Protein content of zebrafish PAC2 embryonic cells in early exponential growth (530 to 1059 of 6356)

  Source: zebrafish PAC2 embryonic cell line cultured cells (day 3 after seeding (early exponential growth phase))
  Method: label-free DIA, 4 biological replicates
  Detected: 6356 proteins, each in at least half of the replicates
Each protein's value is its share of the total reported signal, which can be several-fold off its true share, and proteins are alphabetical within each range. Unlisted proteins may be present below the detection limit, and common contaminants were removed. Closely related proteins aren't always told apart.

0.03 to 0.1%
  acaca acetyl-CoA carboxylase
  acadl Long-chain specific acyl-CoA dehydrogenase, mitochondrial
  aldh18a1 Delta-1-pyrroline-5-carboxylate synthase
  cyp51 Lanosterol 14-alpha demethylase
  dnpep Aspartyl aminopeptidase
  eef1b2 Elongation factor 1-beta
  eif3f Eukaryotic translation initiation factor 3 subunit F
  eif3g Eukaryotic translation initiation factor 3 subunit G
  etfa Electron transfer flavoprotein subunit alpha
  got2a Aspartate aminotransferase, mitochondrial
  hdac1 Histone deacetylase 1
  hnrnpul1 Heterogeneous nuclear ribonucleoprotein U-like 1
  hp1bp3 Heterochromatin protein 1-binding protein 3
  hsd17b4 Peroxisomal multifunctional enzyme type 2
  ldha L-lactate dehydrogenase A chain
  map2k1 Dual specificity mitogen-activated protein kinase kinase 1
  marcksl1b MARCKS-related protein 1-B
  mcm2 DNA replication licensing factor MCM2
  mrto4 Ribosome assembly factor mrt4
  mt-atp6 ATP synthase F(0) complex subunit a
  prmt1 type I protein arginine methyltransferase
  rab5ab small monomeric GTPase
  rars1 Arginine--tRNA ligase, cytoplasmic
  rplp2a Large ribosomal subunit protein P2
  samm50a Sorting and assembly machinery component 50 homolog A
  sqor Sulfide:quinone oxidoreductase, mitochondrial
  taf15 TATA-binding protein-associated factor 2N isoform X2
  thop1 Thimet oligopeptidase
  tufm Elongation factor Tu
  uchl5 Ubiquitin carboxyl-terminal hydrolase

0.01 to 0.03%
  A0A8M1PRT4
  A0A8M1Q744
  A0A8M1RDD4
  A0A8M2B3I4
  A0A8M2BBC5
  A0A8M6YWU8
  A0A8M6Z250
  A0A8M6Z2N7
  A0A8M6Z3U8
  A0A8M6Z413
  A0A8M9P7F0
  A0A8M9PU12
  A0A8M9Q017
  A0A8M9QE79
  abce1 ATP-binding cassette sub-family E member 1
  abcf1 ATP-binding cassette sub-family F member 1
  acad9 Complex I assembly factor ACAD9, mitochondrial
  acat1 Acetyl-CoA acetyltransferase, mitochondrial
  aco1 Cytoplasmic aconitate hydratase
  acot7 palmitoyl-CoA hydrolase
  actmap Actin maturation protease
  ada Adenosine deaminase
  adh8b Alcohol dehydrogenase 8b
  adsl Adenylosuccinate lyase
  ahsa1b Activator of 90 kDa heat shock protein ATPase homolog 1
  aifm1 Apoptosis-inducing factor 1, mitochondrial
  aimp1a Aminoacyl tRNA synthase complex-interacting multifunctional protein 1a
  aimp2 Aminoacyl tRNA synthase complex-interacting multifunctional protein 2
  ak2 Adenylate kinase 2, mitochondrial
  akr1a1b alcohol dehydrogenase (NADP(+))
  akr7a3 Aflatoxin B1 aldehyde reductase member 3
  akt2 non-specific serine/threonine protein kinase
  alad Delta-aminolevulinic acid dehydratase
  aldh16a1 Aldehyde dehydrogenase 16 family, member A1
  aldh1l2 10-formyltetrahydrofolate dehydrogenase
  aldh2.2 aldehyde dehydrogenase (NAD(+))
  aldh4a1 Delta-1-pyrroline-5-carboxylate dehydrogenase, mitochondrial
  aldh6a1 Methylmalonate-semialdehyde/malonate-semialdehyde dehydrogenase [acylating], mitochondrial
  anp32b Acidic leucine-rich nuclear phosphoprotein 32 family member
  anxa11a Annexin
  anxa11b Annexin
  ap1b1 AP complex subunit beta
  ap1m1 AP-1 complex subunit mu-1
  ap2b1 AP complex subunit beta
  ap2m1a/ap2m1b AP-2 complex subunit mu-A
  api5 Apoptosis inhibitor 5
  apmap Adipocyte plasma membrane-associated protein
  arcn1a Coatomer subunit delta
  arcn1b Coatomer subunit delta
  arl1 ADP-ribosylation factor-like protein 1
  arl6ip5b PRA1 family protein
  armt1 Damage-control phosphatase ARMT1
  arpc1a Actin-related protein 2/3 complex subunit
  arpc1b Actin-related protein 2/3 complex subunit
  arpc2 Arp2/3 complex 34 kDa subunit
  arpc3 Actin-related protein 2/3 complex subunit 3
  arpc5a Actin-related protein 2/3 complex subunit 5
  asns Asparagine synthetase [glutamine-hydrolyzing]
  ass1 Argininosuccinate synthase
  atad3 ATPase family AAA domain containing 3
  atg3 Ubiquitin-like-conjugating enzyme ATG3
  atic Bifunctional purine biosynthesis protein ATIC
  atp1b1a Sodium/potassium-transporting ATPase subunit beta
  atp5f1d ATP synthase F(1) complex subunit delta, mitochondrial
  atp5mc1 ATP synthase lipid-binding protein
  atp5pd ATP synthase subunit d, mitochondrial
  atp6v1b2 Vacuolar proton pump subunit B
  atp6v1ba Vacuolar proton pump subunit B
  atp6v1h V-type proton ATPase subunit H
  auh AU RNA-binding protein/enoyl-CoA hydratase
  bag6 BCL2-associated athanogene 6
  bckdha 2-oxoisovalerate dehydrogenase subunit alpha
  brd3a Bromodomain-containing protein 3a isoform X7
  bub3 Mitotic checkpoint protein BUB3
  cab39l1 Cab39 protein
  camk2g1 calcium/calmodulin-dependent protein kinase
  capgb Macrophage-capping protein
  capn2b calpain-2
  capns1a Calpain small subunit 1a
  capns1b Calpain small subunit 1b isoform X1
  capza1a F-actin-capping protein subunit alpha
  capza1b F-actin-capping protein subunit alpha
  capzb F-actin-capping protein subunit beta
  cars1 Cysteine--tRNA ligase, cytoplasmic
  cat Catalase
  cavin2b Caveolae-associated protein 2b
  cbfb Core-binding factor subunit beta
  cct7 T-complex protein 1 subunit eta
  cd99 CD99 molecule isoform X2
  cdk1 Cyclin-dependent kinase 1
  cdk2 cyclin-dependent kinase
  cdv3 Protein CDV3 homolog
  chd4a Chromodomain-helicase-DNA-binding protein 4a isoform X2
  ciapin1 Anamorsin
  ck2a1 non-specific serine/threonine protein kinase
  clic1 Chloride intracellular channel protein
  clic4 Chloride intracellular channel 4
  cnn2 Calponin
  cnn3a Calponin
  cnp 2',3'-cyclic-nucleotide 3'-phosphodiesterase
  col12a1b Collagen alpha-1(XII) chain
  col1a1a Chihuahua
  col1a2 Collagen alpha-2(I) chain isoform X1
  copb1 Coatomer subunit beta
  copb2 Coatomer subunit beta'
  copg2 Coatomer subunit gamma-2
  copz1 Coatomer subunit zeta
  coro1ca Coronin-1C-A
  cotl1 Coactosin-like protein
  cox4i1 Cytochrome c oxidase subunit 4
  crabp2b Cellular retinoic acid-binding protein 2, b
  crk Adapter molecule crk
  crkl Crk-like protein
  cse1l Exportin-2
  csnk1a1 Casein kinase I isoform alpha
  cspg4 Chondroitin sulfate proteoglycan 4
  csrp1a Cysteine and glycine-rich protein 1
  cstf2 Cleavage stimulation factor subunit 2 isoform X1
  cthrc1a Collagen triple helix repeat containing 1a
  ctnna1 Catenin alpha-1
  ctnnd1 Catenin (cadherin-associated protein), delta 1
  ctps1a CTP synthase
  ctsd Cathepsin D
  cyc Cytochrome c
  cyc1 Cytochrome c1, heme protein, mitochondrial
  cyfip1 Cytoplasmic FMR1-interacting protein 1 homolog
  cyfip2 Cytoplasmic FMR1-interacting protein
  cygb1 Cytoglobin-1
  dck Dck protein
  dctn2 Dynactin subunit 2 isoform X1
  ddc Aromatic-L-amino-acid decarboxylase
  ddi2 Protein DDI1 homolog 2
  ddost Dolichyl-diphosphooligosaccharide--protein glycosyltransferase 48 kDa subunit
  ddt D-dopachrome decarboxylase
  ddx19a RNA helicase
  ddx19b RNA helicase
  ddx21 RNA helicase
  dera Deoxyribose-phosphate aldolase
  dhcr24 Delta(24)-sterol reductase
  dhodh Dihydroorotate dehydrogenase (quinone), mitochondrial
  dhrs1 Dehydrogenase/reductase (SDR family) member 1
  DKEY-238C7.11 ADP-ribosylation factor
  dlat Acetyltransferase component of pyruvate dehydrogenase complex
  dlst Dihydrolipoyllysine-residue succinyltransferase component of 2-oxoglutarate dehydrogenase complex, mitochondrial
  dlx3b Homeobox protein Dlx3b
  dnajc9 DnaJ homolog subfamily C member 9
  dnm1l Dynamin-1-like protein
  dnm2a Dynamin-2
  dpp3 Dipeptidyl peptidase 3
  drg1 Developmentally-regulated GTP-binding protein 1
  dtymk Thymidylate kinase
  dut Deoxyuridine 5'-triphosphate nucleotidohydrolase
  dye Nuclear pore complex protein Nup93
  dync1h1 Cytoplasmic dynein 1 heavy chain 1
  ech1 Delta(3,5)-Delta(2,4)-dienoyl-CoA isomerase, mitochondrial
  echs1 Enoyl-CoA hydratase, mitochondrial
  eef1db Elongation factor-1, delta, b
  eftud2 116 kDa U5 small nuclear ribonucleoprotein component
  ehd1b EH domain-containing protein 1
  eif2a Eukaryotic translation initiation factor 2A
  eif2s1b Eukaryotic translation initiation factor 2 subunit 1
  eif2s2 Eukaryotic translation initiation factor 2 subunit 2
  eif3c Eukaryotic translation initiation factor 3 subunit C
  eif3d Eukaryotic translation initiation factor 3 subunit D
  eif3ea Eukaryotic translation initiation factor 3 subunit E-A
  eif3k Eukaryotic translation initiation factor 3 subunit K
  eif3l Eukaryotic translation initiation factor 3 subunit L
  eif4g2b Eukaryotic translation initiation factor 4 gamma 2
  eif4h Eukaryotic translation initiation factor 4H
  eif5 Eukaryotic translation initiation factor 5
  eif5a Eukaryotic translation initiation factor 5A-1
  eif5b Eukaryotic translation initiation factor 5B
  emc1 ER membrane protein complex subunit 1
  ENSBTAP00000029090
  epha2b receptor protein-tyrosine kinase
  ephx2 Bifunctional epoxide hydrolase 2
  erap1b Aminopeptidase
  erp44 Endoplasmic reticulum protein 44
  ewsr1b EWS RNA-binding protein 1b isoform X3
  ezrb Ezrin
  fam120c Constitutive coactivator of PPAR-gamma-like protein 2
  farsb Phenylalanine--tRNA ligase beta subunit
  fdft1 Squalene synthase
  fkbp10b peptidylprolyl isomerase
  fkbp1ab peptidylprolyl isomerase
  fkbp2 peptidylprolyl isomerase
  fkbp3 peptidylprolyl isomerase
  fkbp4 peptidylprolyl isomerase
  fnta Protein farnesyltransferase/geranylgeranyltransferase type-1 subunit alpha
  ftr82 FinTRIM family, member 82
  fundc2 FUN14 domain-containing protein 2
  g3bp1 Ras GTPase-activating protein-binding protein 1 isoform X1
  g3bp2b Uncharacterized protein LOC406683
  gak Cyclin-G-associated kinase
  gale UDP-glucose 4-epimerase
  ganaba Neutral alpha-glucosidase AB
  gapdh Glyceraldehyde-3-phosphate dehydrogenase
  gcat 2-amino-3-ketobutyrate coenzyme A ligase, mitochondrial
  gcdhb Glutaryl-CoA dehydrogenase, mitochondrial
  gclc Glutamate--cysteine ligase
  gdap2 Ganglioside-induced differentiation-associated protein 2
  get3 ATPase GET3
  gfm1 Elongation factor G, mitochondrial
  gfpt1 glutamine--fructose-6-phosphate transaminase (isomerizing)
  gfus.1 GDP-L-fucose synthase
  gga1 ADP-ribosylation factor-binding protein GGA1
  ggcx Vitamin K-dependent gamma-carboxylase
  glo1 Lactoylglutathione lyase
  glod4 Glyoxalase domain-containing protein 4
  glrx3 Glutaredoxin 3
  glsb glutaminase
  glud1a Glutamate dehydrogenase 1, mitochondrial
  gmppb Mannose-1-phosphate guanylyltransferase catalytic subunit beta
  gnai2a Guanine nucleotide-binding protein G(i) subunit alpha-2
  gnpda2 Glucosamine-6-phosphate isomerase
  gpd1l Glycerol-3-phosphate dehydrogenase 1-like protein
  gstp1.2 Glutathione S-transferase
  gyg1a glycogenin glucosyltransferase
  h1-0 H1.0 linker histone
  h1-10 H1 histone family, member X
  hadh Hydroxyacyl-coenzyme A dehydrogenase, mitochondrial
  hadhaa Trifunctional enzyme subunit alpha, mitochondrial
  hadhab Trifunctional enzyme subunit alpha, mitochondrial
  heatr1 HEAT repeat-containing protein 1
  hk1 hexokinase
  hk2 Hexokinase-2
  hm13 Histocompatibility (minor) 13
  hmgb1b High mobility group box 1b
  hmgb2a High mobility group protein B2
  hnrnpd Heterogeneous nuclear ribonucleoprotein D
  hnrnpk Heterogeneous nuclear ribonucleoprotein K
  hnrnpul1l Heterogeneous nuclear ribonucleoprotein U-like protein 1
  hsd17b10 3-hydroxyacyl-CoA dehydrogenase type-2
  hsd17b12b Very-long-chain 3-oxoacyl-CoA reductase-B
  hsdl2 Hydroxysteroid dehydrogenase-like protein 2
  hspa4a Heat shock 70 kDa protein 4a
  ide Insulin-degrading enzyme
  idh3g Isocitrate dehydrogenase [NAD] subunit, mitochondrial
  igf2b Insulin-like growth factor 2
  ilf3 Interleukin enhancer-binding factor 3 homolog
  ilf3a Interleukin enhancer-binding factor 3a isoform X2
  ilk Scaffold protein ILK
  impdh2 Inosine-5'-monophosphate dehydrogenase 2
  inpp5f Phosphatidylinositide phosphatase SAC2 isoform X1
  ipo7 Importin-7
  ipo9 Importin-9 isoform X1
  iqgap1 IQGAP1 protein
  ist1 IST1 homolog
  itpka Kinase
  ivd Isovaleryl-CoA dehydrogenase, mitochondrial
  jpt2 Jupiter microtubule associated homolog 2
  khdrbs1b KH domain-containing, RNA-binding, signal transduction-associated protein 1
  kif5ba Kinesin-like protein
  kpna3 Importin subunit alpha
  kpnb3 Importin-5
  lbr Delta(14)-sterol reductase LBR
  lgals3b Galectin
  lrrc15 Leucine rich repeat containing 15
  macroh2a2 Core histone macro-H2A
  magoh Protein mago nashi homolog
  mao Amine oxidase [flavin-containing]
  map1lc3a Microtubule-associated protein 1 light chain 3 alpha
  mapk1 Mitogen-activated protein kinase
  mapk3 Mitogen-activated protein kinase
  mapre1b Microtubule-associated protein RP/EB family member 1
  mcamb Melanoma cell adhesion molecule b isoform X1
  mcm5 DNA replication licensing factor MCM5
  mcm6 DNA replication licensing factor MCM6
  mcm7 DNA replication licensing factor MCM7
  mcmbp Mini-chromosome maintenance complex-binding protein
  mcu Calcium uniporter protein, mitochondrial
  micos13 MICOS complex subunit MIC13
  mmut Methylmalonyl-CoA mutase, mitochondrial
  mt-co2 Cytochrome c oxidase subunit 2
  mta1 Metastasis-associated 1
  mtap S-methyl-5'-thioadenosine phosphorylase
  mthfd1b C-1-tetrahydrofolate synthase, cytoplasmic
  mtrex Exosome RNA helicase MTR4
  mybbp1a Myb-binding protein 1A-like protein
  mydgf Myeloid-derived growth factor
  myh11a Myosin-11a
  myl12.1 Myosin, light chain 12, genome duplicate 1
  myo1ca Unconventional myosin-Ic
  naa15a N-alpha-acetyltransferase 15, NatA auxiliary subunit a
  ncoa5 Nuclear receptor coactivator 5 isoform X1
  ndufs1 NADH-ubiquinone oxidoreductase 75 kDa subunit, mitochondrial
  nectin1b Nectin 1b
  nifk MKI67 FHA domain-interacting nucleolar phosphoprotein
  nmt1a Glycylpeptide N-tetradecanoyltransferase
  nomo BOS complex subunit NOMO1
  nop10 H/ACA ribonucleoprotein complex subunit 3
  npc1 NPC intracellular cholesterol transporter 1 precursor
  nrd1a Nardilysin
  nsdhl Sterol-4-alpha-carboxylate 3-dehydrogenase, decarboxylating
  nsfb Vesicle-fusing ATPase
  nt5c1bb 5'-nucleotidase, cytosolic IB b
  nup205 Nuclear pore complex protein Nup205
  oat Ornithine aminotransferase
  oxsr1a non-specific serine/threonine protein kinase
  pabpn1 Pabpn1 protein
  paics Bifunctional phosphoribosylaminoimidazole carboxylase/phosphoribosylaminoimidazole succinocarboxamide synthetase isoform X2
  palld Palladin
  papolg polynucleotide adenylyltransferase
  parp1 Poly [ADP-ribose] polymerase 1
  parp3 Poly [ADP-ribose] polymerase
  pcbd1 Pterin-4-alpha-carbinolamine dehydratase
  pdcd10b Programmed cell death protein 10-B
  pdha1a Pyruvate dehydrogenase E1 component subunit alpha
  pdia4 Protein disulfide-isomerase A4
  pdia7 Protein disulfide-isomerase
  pdlim5b PDZ and LIM domain protein 5b isoform 2
  pdlim7 PDZ and LIM domain protein 7
  pdzk1 Na(+)/H(+) exchange regulatory cofactor NHE-RF3
  pes Pescadillo
  pfkla ATP-dependent 6-phosphofructokinase
  pgam1b Phosphoglycerate mutase
  pgm2 Phosphoglucomutase-2
  phb2a Prohibitin
  plcxd3 PI-PLC X domain-containing protein 3
  plecb Plectin isoform X10
  pnpt1 polyribonucleotide nucleotidyltransferase
  pofut1 GDP-fucose protein O-fucosyltransferase 1
  polr2b DNA-directed RNA polymerase subunit beta
  polr2c DNA-directed RNA polymerase II subunit RPB3
  ppa1b inorganic diphosphatase
  ppid Peptidyl-prolyl cis-trans isomerase D
  ppm1f Protein phosphatase 1F
  ppm1kb protein-serine/threonine phosphatase
  ppp1r13l Protein phosphatase 1, regulatory subunit 13-like
  ppp2cb Serine/threonine-protein phosphatase
  ppp2r1bb Protein phosphatase 2 (Formerly 2A), regulatory subunit A, beta isoform
  prep Prolyl endopeptidase
  prkacaa cAMP-dependent protein kinase catalytic subunit alpha
  prkag1 5'-AMP-activated protein kinase subunit gamma-1
  prkar1ab cAMP-dependent protein kinase type I-alpha regulatory subunit
  prpf39 Pre-mRNA-processing factor 39
  prpf8 Pre-mRNA-processing-splicing factor 8
  prr36b Uncharacterized protein prr36b
  psma6l Proteasome subunit alpha type
  psmb4 Proteasome subunit beta
  psmb5 Proteasome subunit beta
  psmb6 Proteasome subunit beta
  psmb8a Proteasome subunit beta
  psmc1b 26S proteasome regulatory subunit 4
  psmc4 26S proteasome regulatory subunit 6B
  psmd11a 26S proteasome non-ATPase regulatory subunit 11A
  psmd11b 26S proteasome non-ATPase regulatory subunit 11B
  psmd2 26S proteasome non-ATPase regulatory subunit 2
  psmd5 26S proteasome non-ATPase regulatory subunit 5
  psme1 Proteasome activator complex subunit 1
  psme2 Proteasome activator complex subunit 2
  psmg2 Proteasome assembly chaperone 2
  psph Phosphoserine phosphatase
  ptbp1b Polypyrimidine tract-binding protein 1
  ptrh2 Peptidyl-tRNA hydrolase 2, mitochondrial
  purba Purine-rich element-binding protein Ba
  Q803R9
  qars1 Glutaminyl-tRNA synthetase
  qdpra Dihydropteridine reductase
  rab11a small monomeric GTPase
  rab18b Ras-related protein Rab-18-B
  rab1aa RAB1A, member RAS oncogene family a
  rab1ba ZRAB1B, member RAS oncogene family a
  rab27a small monomeric GTPase
  rab31 Ras-related protein Rab-31 isoform X1
  rab4a Ras-related protein Rab-4A
  rab5c small monomeric GTPase
  rac1a small monomeric GTPase
  rad23ab UV excision repair protein RAD23
  rad23b UV excision repair protein RAD23
  rap1b Ras-related protein Rap-1b
  rbbp9 Retinoblastoma-binding protein 9
  rcc2 Protein RCC2 homolog
  rfc5 Activator 1 subunit 5
  rhebl1 GTP-binding protein Rheb
  rhoca Ras homolog family member Ca
  rida 2-iminobutanoate/2-iminopropanoate deaminase
  rpa1 Replication protein A 70 kDa DNA-binding subunit
  rpl10 Large ribosomal subunit protein uL16
  rpl30 Large ribosomal subunit protein eL30
  rpl36 Large ribosomal subunit protein eL36
  rpl38 Large ribosomal subunit protein eL38
  rpl39 Large ribosomal subunit protein eL39
  rps14 Small ribosomal subunit protein uS11
  rps23 Small ribosomal subunit protein uS12
  rps27.1 40S ribosomal protein S27
  rps29 Small ribosomal subunit protein uS14
  rsu1 Ras suppressor protein 1
  rtknb Rhotekin 2b
  s100w S100 calcium-binding protein W
  sae1 SUMO-activating enzyme subunit 1
  sar1b small monomeric GTPase
  sb:cb283 Uncharacterized protein LOC767682
  scarb2a Lysosome membrane protein 2a
  scfd1 Sec1 family domain-containing protein 1
  scinlb Macrophage-capping protein
  sec11a Signal peptidase complex catalytic subunit SEC11
  sec61al1 Protein transport protein Sec61 subunit alpha-like 1
  sec61b Protein transport protein Sec61 subunit beta
  sema3e Semaphorin-3E isoform X1
  sept8a Septin-8-A
  septin10 Septin
  septin2 Septin-2 isoform X1
  serbp1a SERPINE1 mRNA-binding protein 1 isoform X1
  serpinb1l3 Serpin B6
  sf3b1 Splicing factor 3B subunit 1
  sf3b3 Splicing factor 3B subunit 3
  sfxn3 Sidoreflexin
  shmt1 Serine hydroxymethyltransferase
  shmt2 glycine hydroxymethyltransferase
  si:ch1073-205c8.4 NEDD8-conjugating enzyme UBC12
  si:ch211-175m2.5 Si:ch211-175m2.5
  si:ch211-200p22.4 Phosphatidylinositol-binding clathrin assembly protein
  si:dkey-238c7.16 Novel protein
  sipa1l2 Signal-induced proliferation-associated 1-like 2
  skp1 S-phase kinase-associated protein 1
  slc1a5 Amino acid transporter
  smarca5 SWI/SNF-related matrix-associated actin-dependent regulator of chromatin subfamily A member 5
  smg1 Serine/threonine-protein kinase SMG1
  smu1 WD40 repeat-containing protein SMU1
  smyd5 Protein-lysine N-trimethyltransferase SMYD5
  snrnp200 Activating signal cointegrator 1 complex subunit 3
  snrnp70 U1 small nuclear ribonucleoprotein 70 kDa
  snrpb Small nuclear ribonucleoprotein-associated protein
  snrpe Small nuclear ribonucleoprotein E
  snx1a Sorting nexin-1
  snx6 Sorting nexin
  spcs3 Signal peptidase complex subunit 3
  spra Sepiapterin reductase
  sptbn2 Spectrin beta chain
  srp54 Signal recognition particle subunit SRP54
  srsf3b Serine/arginine-rich splicing factor 3
  srsf7a Serine and arginine rich splicing factor 7a isoform X2
  ssrp1a FACT complex subunit SSRP1
  stoml2 Stomatin-like protein 2, mitochondrial
  stt3a Dolichyl-diphosphooligosaccharide--protein glycosyltransferase subunit STT3A
  stt3b Dolichyl-diphosphooligosaccharide--protein glycosyltransferase subunit STT3B
  sub1b Activated RNA polymerase II transcriptional coactivator p15
  sucla2 Succinate--CoA ligase [ADP-forming] subunit beta, mitochondrial
  suclg1 Succinate--CoA ligase [ADP/GDP-forming] subunit alpha, mitochondrial
  sult2st1 Sulfotransferase
  supt16h FACT complex subunit
  surf4l Surfeit locus protein 4
  syncripl Synaptotagmin binding, cytoplasmic RNA interacting protein, like isoform X3
  syne1b Nesprin-1
  tardbpb TAR DNA-binding protein 43
  tes Testin
  tfr1b Transferrin receptor protein 1
  tg Thyroglobulin
  tia1 Cytotoxic granule associated RNA binding protein TIA1
  tia1l Cytotoxic granule-associated RNA-binding protein 1,-like
  tmed7 Transmembrane emp24 domain-containing protein 7
  tmem33 Transmembrane protein 33
  tomm34 Mitochondrial import receptor subunit TOM34
  tomm70a Mitochondrial import receptor subunit TOM70
  top2a DNA topoisomerase 2
  top2b DNA topoisomerase 2
  tpd52l2b Tpd52 like 2b isoform X10
  tpm3 Tropomyosin 3
  tpmt.1 thiopurine S-methyltransferase
  tpp1 Tripeptidyl-peptidase 1
  tpp2 Tripeptidyl-peptidase 2
  trap1 Heat shock protein 75 kDa, mitochondrial
  tsfm Elongation factor Ts, mitochondrial
  tuba1b Tubulin alpha chain
  tuba2 Tubulin alpha chain
  txnb Thioredoxin
  txndc17 Thioredoxin domain-containing protein 17
  txndc5 Thioredoxin domain-containing protein 5
  tyms Thymidylate synthase
  uba2 SUMO-activating enzyme subunit 2
  ube2d2 E2 ubiquitin-conjugating enzyme
  ube2v1 Zgc:123326
  ubr4 E3 ubiquitin-protein ligase UBR4 isoform X14
  ubxn1 UBX domain-containing protein 1
  ugp2b UTP--glucose-1-phosphate uridylyltransferase
  ugt5c3 UDP-glucuronosyltransferase
  unc119b Protein unc-119 homolog B
  uqcr10 Complex III subunit 9
  uqcrc2a Ubiquinol-cytochrome c reductase core protein 2a
  urod Uroporphyrinogen decarboxylase
  uso1 General vesicular transport factor p115
  usp14 Ubiquitin carboxyl-terminal hydrolase
  usp7 Ubiquitin carboxyl-terminal hydrolase 7
  vps4a vesicle-fusing ATPase
  wars Tryptophan--tRNA ligase, cytoplasmic
  wdr12 Ribosome biogenesis protein wdr12
  wdr43 KIAA0007-like protein
  wu:fb55g02 Uncharacterized protein isoform X1
  wwc3 Protein WWC3 isoform X2
  xpo1b Exportin-1
  yap1 Transcriptional coactivator YAP1
  ywhaqb 14-3-3 protein theta
  zc3h7bb Zinc finger CCCH-type-containing 7Bb
  zgc:100918 Ras-related protein rab7-like
  zgc:56235 Non-selective voltage-gated ion channel VDAC3
  zgc:77262 RNA-binding protein 14
  zgc:86794 Uncharacterized protein LOC550490
  zmpste24 CAAX prenyl protease
  znf1007 Uncharacterized protein znf1007 isoform X1